c8a (Complement component C8 alpha chain), Salmo salar

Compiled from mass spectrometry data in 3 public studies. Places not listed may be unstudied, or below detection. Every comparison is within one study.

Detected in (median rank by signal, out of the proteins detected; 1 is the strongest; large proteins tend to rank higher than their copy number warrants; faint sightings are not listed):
blood plasma | no. 69 of 370 (1 study)
blood serum | no. 77 of 440 (1 study)
pituitary gland | no. 3300 of 9400 (1 study)
telencephalon | no. 5600 of 9700 (1 study)
optic tectum | no. 5600 of 9400 (1 study)
medulla oblongata | no. 5900 of 9100 (1 study)
cerebellum | no. 6400 of 9300 (1 study)